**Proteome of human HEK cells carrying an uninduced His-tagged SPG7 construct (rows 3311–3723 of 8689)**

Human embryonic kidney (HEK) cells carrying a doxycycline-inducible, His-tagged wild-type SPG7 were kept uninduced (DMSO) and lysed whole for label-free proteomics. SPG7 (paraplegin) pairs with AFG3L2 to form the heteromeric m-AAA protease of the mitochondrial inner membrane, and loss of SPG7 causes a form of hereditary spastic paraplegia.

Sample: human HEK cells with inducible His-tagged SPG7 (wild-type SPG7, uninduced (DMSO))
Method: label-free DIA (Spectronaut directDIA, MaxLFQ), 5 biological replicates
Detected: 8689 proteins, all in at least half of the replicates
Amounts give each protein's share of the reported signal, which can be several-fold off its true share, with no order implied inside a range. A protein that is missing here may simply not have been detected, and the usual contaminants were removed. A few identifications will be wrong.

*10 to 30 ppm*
AATF – Protein AATF
ABAT – 4-aminobutyrate aminotransferase, mitochondrial
ABCC4 – ATP-binding cassette sub-family C member 4
ABCD3 – ATP-binding cassette sub-family D member 3
ABHD10 – Palmitoyl-protein thioesterase ABHD10, mitochondrial
ABHD12 – Lysophosphatidylserine lipase ABHD12
ABHD16A – Phosphatidylserine lipase ABHD16A
ACBD6 – Acyl-CoA-binding domain-containing protein 6
ACO1 – Cytoplasmic aconitate hydratase
ACTR6 – Actin-related protein 6
ACYP2 – Acylphosphatase-2
ADPGK – ADP-dependent glucokinase
AFF4 – AF4/FMR2 family member 4
AKAP8 – A-kinase anchor protein 8
ALG9 – Alpha-1,2-mannosyltransferase ALG9
ANKZF1 – tRNA endonuclease ANKZF1
AP3M1 – AP-3 complex subunit mu-1
AP4E1 – AP-4 complex subunit epsilon-1
APAF1 – Apoptotic protease-activating factor 1
APC – Adenomatous polyposis coli protein
APH1A – Gamma-secretase subunit APH-1A
APOOL – MICOS complex subunit MIC27
APP – Amyloid-beta precursor protein
ARFGEF1 – Brefeldin A-inhibited guanine nucleotide-exchange protein 1
ARHGAP18 – Rho GTPase-activating protein 18
ARHGAP5 – Rho GTPase-activating protein 5
ARHGAP8 – Rho GTPase-activating protein 8
ARID2 – AT-rich interactive domain-containing protein 2
ARIH2 – E3 ubiquitin-protein ligase ARIH2
ARL5A – ADP-ribosylation factor-like protein 5A
ARRDC1 – Arrestin domain-containing protein 1
ATP6AP2 – Renin receptor
B3GNT2 – N-acetyllactosaminide beta-1,3-N-acetylglucosaminyltransferase 2
BAIAP2L1 – BAR/IMD domain-containing adapter protein 2-like 1
BCAM – Basal cell adhesion molecule
BCAT2 – Branched-chain-amino-acid aminotransferase, mitochondrial
BCL2L13 – Bcl-2-like protein 13
BRD7 – Bromodomain-containing protein 7
BRPF1 – Peregrin
BUB1 – Mitotic checkpoint serine/threonine-protein kinase BUB1
C1orf198 – Uncharacterized protein C1orf198
CAB39 – Calcium-binding protein 39
CAMSAP1 – Calmodulin-regulated spectrin-associated protein 1
CAMSAP3 – Calmodulin-regulated spectrin-associated protein 3
CAND2 – Cullin-associated NEDD8-dissociated protein 2
CAPN7 – Calpain-7
CASP6 – Caspase-6
CBL – E3 ubiquitin-protein ligase CBL
CBX2 – Chromobox protein homolog 2
CCDC51 – Mitochondrial potassium channel
CCDC9 – Coiled-coil domain-containing protein 9
CCDC91 – Coiled-coil domain-containing protein 91
CCNT1 – Cyclin-T1
CD44 – CD44 antigen
CDC20 – Cell division cycle protein 20 homolog
CDCA7L – Cell division cycle-associated 7-like protein
CDIPT – CDP-diacylglycerol--inositol 3-phosphatidyltransferase
CDK5RAP1 – Mitochondrial tRNA methylthiotransferase CDK5RAP1
CDK7 – Cyclin-dependent kinase 7
CDS2 – Phosphatidate cytidylyltransferase 2
CEMIP2 – Cell surface hyaluronidase CEMIP2
CENPH – Centromere protein H
CENPV – Centromere protein V
CEP135 – Centrosomal protein of 135 kDa
CERT1 – Ceramide transfer protein
CHD2 – Chromodomain-helicase-DNA-binding protein 2
CHD7 – Chromodomain-helicase-DNA-binding protein 7
CHEK1 – Serine/threonine-protein kinase Chk1
CHMP1A – Charged multivesicular body protein 1a
CHMP4A – Charged multivesicular body protein 4a
CHP1 – Calcineurin B homologous protein 1
CIP2A – Protein CIP2A
CLTB – Clathrin light chain B
CNOT11 – CCR4-NOT transcription complex subunit 11
COA1 – Cytochrome c oxidase assembly factor 1 homolog
COCH – Cochlin
COG1 – Conserved oligomeric Golgi complex subunit 1
COG6 – Conserved oligomeric Golgi complex subunit 6
COL14A1 – Collagen alpha-1(XIV) chain
CORO1A – Coronin-1A
COX16 – Cytochrome c oxidase assembly protein COX16 homolog, mitochondrial
CRBN – Protein cereblon
CROT – Peroxisomal carnitine O-octanoyltransferase
CSNK1G2 – Casein kinase I isoform gamma-2
CSTF1 – Cleavage stimulation factor subunit 1
CUSTOS – Protein CUSTOS
CXXC1 – CXXC-type zinc finger protein 1
CYBA – Cytochrome b-245 light chain
CYLD – Ubiquitin carboxyl-terminal hydrolase CYLD
CYP20A1 – Cytochrome P450 20A1
DCAF11 – DDB1- and CUL4-associated factor 11
DCAF16 – DDB1- and CUL4-associated factor 16
DCAF8 – DDB1- and CUL4-associated factor 8
DDX11 – ATP-dependent DNA helicase DDX11
DDX12P – Putative ATP-dependent DNA helicase DDX12
DENND4A – C-myc promoter-binding protein
DENND4C – DENN domain-containing protein 4C
DFFA – DNA fragmentation factor subunit alpha
DGCR8 – Microprocessor complex subunit DGCR8
DGKE – Diacylglycerol kinase epsilon
DHRS7B – Dehydrogenase/reductase SDR family member 7B
DHX33 – ATP-dependent RNA helicase DHX33
DNAJC11 – DnaJ homolog subfamily C member 11
DNAJC17 – DnaJ homolog subfamily C member 17
DNAJC6 – Auxilin
DOP1B – Protein DOP1B
DPM3 – Dolichol-phosphate mannosyltransferase subunit 3
DPY19L1 – Protein C-mannosyl-transferase DPY19L1
EBF3 – Transcription factor COE3
ECD – Protein ecdysoneless homolog
EDRF1 – Erythroid differentiation-related factor 1
EHBP1 – EH domain-binding protein 1
EHHADH – Peroxisomal bifunctional enzyme
EIF2AK4 – eIF-2-alpha kinase GCN2
EIF2D – Eukaryotic translation initiation factor 2D
EIF4ENIF1 – Eukaryotic translation initiation factor 4E transporter
ELOA – Elongin-A
EML1 – Echinoderm microtubule-associated protein-like 1
ENO2 – Gamma-enolase
EPCAM – Epithelial cell adhesion molecule
EPHA7 – Ephrin type-A receptor 7
EPN1 – Epsin-1
ERCC3 – General transcription and DNA repair factor IIH helicase/translocase subunit XPB
ERICH1 – Glutamate-rich protein 1
ESF1 – ESF1 homolog
FAHD2A – Oxaloacetate tautomerase FAHD2A, mitochondrial
FBXO3 – F-box only protein 3
FCF1 – rRNA-processing protein FCF1 homolog
FCHO2 – F-BAR domain only protein 2
FITM2 – Acyl-coenzyme A diphosphatase FITM2
FKBP8 – Peptidyl-prolyl cis-trans isomerase FKBP8
FN1 – Fibronectin
FOCAD – Focadhesin
FOXRED1 – FAD-dependent oxidoreductase domain-containing protein 1
FTSJ3 – pre-rRNA 2'-O-ribose RNA methyltransferase FTSJ3
GABPB1 – GA-binding protein subunit beta-1
GALNT3 – Polypeptide N-acetylgalactosaminyltransferase 3
GARRE1 – Granule associated Rac and RHOG effector protein 1
GATB – Glutamyl-tRNA(Gln) amidotransferase subunit B, mitochondrial
GCC1 – GRIP and coiled-coil domain-containing protein 1
GEMIN2 – Gem-associated protein 2
GET3 – ATPase GET3
GINS2 – DNA replication complex GINS protein PSF2
GINS4 – DNA replication complex GINS protein SLD5
GIT1 – ARF GTPase-activating protein GIT1
GLCE – D-glucuronyl C5-epimerase
GOLGA5 – Golgin subfamily A member 5
GOLPH3L – Golgi phosphoprotein 3-like
GPAT3 – Glycerol-3-phosphate acyltransferase 3
GPATCH1 – G patch domain-containing protein 1
GPSM1 – G-protein-signaling modulator 1
GSS – Glutathione synthetase
GTF2E1 – General transcription factor IIE subunit 1
GTF2H4 – General transcription factor IIH subunit 4
GTPBP10 – GTP-binding protein 10
GTPBP6 – Putative GTP-binding protein 6
GULP1 – PTB domain-containing engulfment adapter protein 1
HDAC6 – Protein deacetylase HDAC6
HEATR5B – HEAT repeat-containing protein 5B
HELZ – Probable helicase with zinc finger domain
HERC5 – E3 ISG15--protein ligase HERC5
HMCES – Abasic site processing protein HMCES
HPS6 – BLOC-2 complex member HPS6
HS1BP3 – HCLS1-binding protein 3
HTATIP2 – Protein HTATIP2
HTRA2 – Serine protease HTRA2, mitochondrial
IFT88 – Intraflagellar transport protein 88 homolog
ILVBL – 2-hydroxyacyl-CoA lyase 2
INPP5F – Phosphatidylinositide phosphatase SAC2
INTS3 – Integrator complex subunit 3
IPO13 – Importin-13
ISG20L2 – Interferon-stimulated 20 kDa exonuclease-like 2
ITCH – E3 ubiquitin-protein ligase Itchy homolog
ITGAV – Integrin alpha-V
ITSN2 – Intersectin-2
JAM3 – Junctional adhesion molecule C
KBTBD11 – Kelch repeat and BTB domain-containing protein 11
KCT2 – Keratinocyte-associated transmembrane protein 2
KHDC4 – KH homology domain-containing protein 4
KIAA1671 – Uncharacterized protein KIAA1671
KIF20B – Kinesin-like protein KIF20B
KIF7 – Kinesin-like protein KIF7
KMT2B – Histone-lysine N-methyltransferase 2B
L1RE1 – LINE-1 retrotransposable element ORF1 protein
LACTB2 – Endoribonuclease LACTB2
LDLRAP1 – Low density lipoprotein receptor adapter protein 1
LGALSL – Galectin-related protein
LIG4 – DNA ligase 4
LYN – Tyrosine-protein kinase Lyn
LZIC – Protein LZIC
MAP3K7 – Mitogen-activated protein kinase kinase kinase 7
MAP4K4 – Mitogen-activated protein kinase kinase kinase kinase 4
MAPK9 – Mitogen-activated protein kinase 9
MAPT – Microtubule-associated protein tau
MARS2 – Methionine--tRNA ligase, mitochondrial
MASTL – Serine/threonine-protein kinase greatwall
MAZ – Myc-associated zinc finger protein
MBD2 – Methyl-CpG-binding domain protein 2
MBD3 – Methyl-CpG-binding domain protein 3
MCUB – Calcium uniporter regulatory subunit MCUb, mitochondrial
MED15 – Mediator of RNA polymerase II transcription subunit 15
MED20 – Mediator of RNA polymerase II transcription subunit 20
MED24 – Mediator of RNA polymerase II transcription subunit 24
MET – Hepatocyte growth factor receptor
METAP2 – Methionine aminopeptidase 2
MFAP1 – Microfibrillar-associated protein 1
MFN2 – Mitofusin-2
MGRN1 – E3 ubiquitin-protein ligase MGRN1
MIA2 – Melanoma inhibitory activity protein 2
MIER1 – Mesoderm induction early response protein 1
MINDY3 – Ubiquitin carboxyl-terminal hydrolase MINDY-3
MLLT1 – Protein ENL
MMACHC – Cyanocobalamin reductase / alkylcobalamin dealkylase
MMS22L – Protein MMS22-like
MOB1B – MOB kinase activator 1B
MPDZ – Multiple PDZ domain protein
MRGBP – MRG/MORF4L-binding protein
MRPL4 – Large ribosomal subunit protein uL4m
MRPL49 – Large ribosomal subunit protein mL49
MRPS12 – Small ribosomal subunit protein uS12m
MRPS21 – Small ribosomal subunit protein bS21m
MRTFB – Myocardin-related transcription factor B
MSI1 – RNA-binding protein Musashi homolog 1
MT-ND5 – NADH-ubiquinone oxidoreductase chain 5
MTARC2 – Mitochondrial amidoxime reducing component 2
MTNAP1 – Mitochondrial nucleoid-associated protein 1
MYCBP2 – E3 ubiquitin-protein ligase MYCBP2
MYD88 – Myeloid differentiation primary response protein MyD88
NCOR1 – Nuclear receptor corepressor 1
NCOR2 – Nuclear receptor corepressor 2
NDE1 – Nuclear distribution protein nudE homolog 1
NDUFB8 – NADH dehydrogenase [ubiquinone] 1 beta subcomplex subunit 8, mitochondrial
NEU1 – Sialidase-1
NEXN – Nexilin
NF1 – Neurofibromin
NHSL3 – NHS-like protein 3
NPTN – Neuroplastin
NR2C2AP – Nuclear receptor 2C2-associated protein
NSD1 – Histone-lysine N-methyltransferase, H3 lysine-36 specific
NSD3 – Histone-lysine N-methyltransferase NSD3
NUDCD3 – NudC domain-containing protein 3
NUDT1 – Oxidized purine nucleoside triphosphate hydrolase
NUDT15 – Nucleotide triphosphate diphosphatase NUDT15
NUMBL – Numb-like protein
OPTN – Optineurin
ORC2 – Origin recognition complex subunit 2
OTUD4 – OTU domain-containing protein 4
P3H4 – Endoplasmic reticulum protein SC65
PAAT – ATPase PAAT
PAK1 – Serine/threonine-protein kinase PAK 1
PAPOLG – Poly(A) polymerase gamma
PARG – Poly(ADP-ribose) glycohydrolase
PCCB – Propionyl-CoA carboxylase beta chain, mitochondrial
PCGF1 – Polycomb group RING finger protein 1
PDE4DIP – Myomegalin
PDE5A – cGMP-specific 3',5'-cyclic phosphodiesterase
PDIA5 – Protein disulfide-isomerase A5
PDZD8 – PDZ domain-containing protein 8
PEG10 – Retrotransposon-derived protein PEG10
PFDN5 – Prefoldin subunit 5
PHAF1 – Phagosome assembly factor 1
PHF2 – Lysine-specific demethylase PHF2
PHF8 – Histone lysine demethylase PHF8
PHLPP1 – PH domain leucine-rich repeat-containing protein phosphatase 1
PIGG – GPI ethanolamine phosphate transferase 2, catalytic subunit
PIGT – GPI-anchor transamidase component PIGT
PIR – Pirin
PLCB3 – 1-phosphatidylinositol 4,5-bisphosphate phosphodiesterase beta-3
PLEKHA1 – Pleckstrin homology domain-containing family A member 1
PLEKHA5 – Pleckstrin homology domain-containing family A member 5
PLPP3 – Phospholipid phosphatase 3
PNISR – Arginine/serine-rich protein PNISR
PNMA2 – Paraneoplastic antigen Ma2
POFUT1 – GDP-fucose protein O-fucosyltransferase 1
POGLUT1 – Protein O-glucosyltransferase 1
POLG2 – DNA polymerase subunit gamma-2
POLR2J – DNA-directed RNA polymerase II subunit RPB11-a
PPIP5K2 – Inositol hexakisphosphate and diphosphoinositol-pentakisphosphate kinase 2
PPP2R5E – Serine/threonine-protein phosphatase 2A 56 kDa regulatory subunit epsilon isoform
PRKAR2B – cAMP-dependent protein kinase type II-beta regulatory subunit
PRKCD – Protein kinase C delta type
PRPF18 – Pre-mRNA-splicing factor 18
PSMB3 – Proteasome subunit beta type-3
PSMG3 – Proteasome assembly chaperone 3
PTCD1 – Pentatricopeptide repeat-containing protein 1, mitochondrial
PTER – N-acetyltaurine hydrolase
PTGR2 – Prostaglandin reductase 2
PTPN14 – Tyrosine-protein phosphatase non-receptor type 14
QRSL1 – Glutamyl-tRNA(Gln) amidotransferase subunit A, mitochondrial
RAB24 – Ras-related protein Rab-24
RAB4B – Ras-related protein Rab-4B
RABEPK – Rab9 effector protein with kelch motifs
RAD51AP1 – RAD51-associated protein 1
RADX – RPA-related protein RADX
RAPGEF6 – Rap guanine nucleotide exchange factor 6
RCOR3 – REST corepressor 3
RDH14 – Retinol dehydrogenase 14
RECQL5 – ATP-dependent DNA helicase Q5
RHOT1 – Mitochondrial Rho GTPase 1
RIC8A – Chaperone Ric-8A
RLIG1 – RNA ligase 1
RNF113A – E3 ubiquitin-protein ligase RNF113A
RNF214 – RING finger protein 214
RPL26L1 – Ribosomal protein uL24-like
RPS6KB2 – Ribosomal protein S6 kinase beta-2
RPUSD2 – Pseudouridylate synthase RPUSD2
RRP36 – Ribosomal RNA processing protein 36 homolog
RRP8 – Ribosomal RNA-processing protein 8
RTN4IP1 – NAD(P)H oxidoreductase RTN4IP1, mitochondrial
SACS – Sacsin
SCYL1 – N-terminal kinase-like protein
SEC11C – Signal peptidase complex catalytic subunit SEC11C
SELENOH – Selenoprotein H
SEMA3E – Semaphorin-3E
SENP3 – Sentrin-specific protease 3
SFT2D3 – Vesicle transport protein SFT2C
SGPP1 – Sphingosine-1-phosphate phosphatase 1
SH3PXD2B – SH3 and PX domain-containing protein 2B
SKA1 – SKA complex subunit 1
SKA2 – Spindle and kinetochore-associated protein 2
SKIC8 – Superkiller complex protein 8
SLAIN2 – SLAIN motif-containing protein 2
SLC16A1 – Monocarboxylate transporter 1
SLC25A14 – Brain mitochondrial carrier protein 1
SLC25A22 – Mitochondrial glutamate carrier 1
SLC25A35 – Solute carrier family 25 member 35
SLC9A6 – Sodium/hydrogen exchanger 6
SMG1 – Serine/threonine-protein kinase SMG1
SMG7 – Nonsense-mediated mRNA decay factor SMG7
SMPDL3B – Acid sphingomyelinase-like phosphodiesterase 3b
SMS – Spermine synthase
SNX3 – Sorting nexin-3
SNX30 – Sorting nexin-30
SNX4 – Sorting nexin-4
SPAG7 – Sperm-associated antigen 7
SPECC1L – Cytospin-A
SPIRE1 – Protein spire homolog 1
SPRYD4 – SPRY domain-containing protein 4
SQLE – Squalene monooxygenase
SRGAP1 – SLIT-ROBO Rho GTPase-activating protein 1
SRGAP2 – SLIT-ROBO Rho GTPase-activating protein 2
STAM – Signal transducing adapter molecule 1
STARD7 – StAR-related lipid transfer protein 7, mitochondrial
STIM2 – Stromal interaction molecule 2
STK38 – Serine/threonine-protein kinase 38
STK39 – STE20/SPS1-related proline-alanine-rich protein kinase
SUDS3 – Sin3 histone deacetylase corepressor complex component SDS3
SUMF1 – Formylglycine-generating enzyme
SV2A – Synaptic vesicle glycoprotein 2A
TAF4 – Transcription initiation factor TFIID subunit 4
TAF5 – Transcription initiation factor TFIID subunit 5
TAF5L – TAF5-like RNA polymerase II p300/CBP-associated factor-associated factor 65 kDa subunit 5L
TANC1 – Protein TANC1
TAOK2 – Serine/threonine-protein kinase TAO2
TBC1D23 – TBC1 domain family member 23
TBK1 – Serine/threonine-protein kinase TBK1
TCF20 – Transcription factor 20
TDG – G/T mismatch-specific thymine DNA glycosylase
TDRD7 – Tudor domain-containing protein 7
TECR – Very-long-chain enoyl-CoA reductase
TEFM – Transcription elongation factor, mitochondrial
TERF2 – Telomeric repeat-binding factor 2
THADA – tRNA (32-2'-O)-methyltransferase regulator THADA
TMEM131 – Transmembrane protein 131
TMEM33 – Transmembrane protein 33
TMEM9 – Proton-transporting V-type ATPase complex assembly regulator TMEM9
TMF1 – TATA element modulatory factor
TNIK – TRAF2 and NCK-interacting protein kinase
TNRC6B – Trinucleotide repeat-containing gene 6B protein
TOP3B – DNA topoisomerase 3-beta-1
TOR3A – Torsin-3A
TPMT – Thiopurine S-methyltransferase
TRADD – Tumor necrosis factor receptor type 1-associated DEATH domain protein
TRAPPC8 – Trafficking protein particle complex subunit 8
TRIM11 – E3 ubiquitin-protein ligase TRIM11
TRIM32 – E3 ubiquitin-protein ligase TRIM32
TRIM65 – E3 ubiquitin-protein ligase TRIM65
TSC22D2 – TSC22 domain family protein 2
TTC27 – Tetratricopeptide repeat protein 27
TWNK – Twinkle mtDNA helicase
TXNRD2 – Thioredoxin reductase 2, mitochondrial
UBE2Q1 – Ubiquitin-conjugating enzyme E2 Q1
UBL4A – Ubiquitin-like protein 4A
UBR1 – E3 ubiquitin-protein ligase UBR1
UFSP2 – Ufm1-specific protease 2
UPRT – Uracil phosphoribosyltransferase homolog
USP1 – Ubiquitin carboxyl-terminal hydrolase 1
USP13 – Ubiquitin carboxyl-terminal hydrolase 13
USP28 – Ubiquitin carboxyl-terminal hydrolase 28
UTP11 – Probable U3 small nucleolar RNA-associated protein 11
VANGL1 – Vang-like protein 1
VMA12 – Vacuolar ATPase assembly protein VMA12
VPS13A – Intermembrane lipid transfer protein VPS13A
WASF1 – Actin-binding protein WASF1
WASHC1 – WASH complex subunit 1
WDR74 – WD repeat-containing protein 74
WDR91 – WD repeat-containing protein 91
WRAP73 – WD repeat-containing protein WRAP73
XIAP – E3 ubiquitin-protein ligase XIAP
YIF1B – Protein YIF1B
YWHAG – 14-3-3 protein gamma
ZBTB33 – Transcriptional regulator Kaiso
ZC3H14 – Zinc finger CCCH domain-containing protein 14
ZCCHC17 – Zinc finger CCHC domain-containing protein 17
ZCCHC4 – rRNA N(6)-adenosine-methyltransferase ZCCHC4
ZCCHC9 – Zinc finger CCHC domain-containing protein 9
ZHX1 – Zinc fingers and homeoboxes protein 1
ZNF284 – Zinc finger protein 284
ZNF444 – Zinc finger protein 444
ZNHIT6 – Box C/D snoRNA protein 1
ZSCAN18 – Zinc finger and SCAN domain-containing protein 18
ZYG11B – Protein zyg-11 homolog B
ZZEF1 – Zinc finger ZZ-type and EF-hand domain-containing protein 1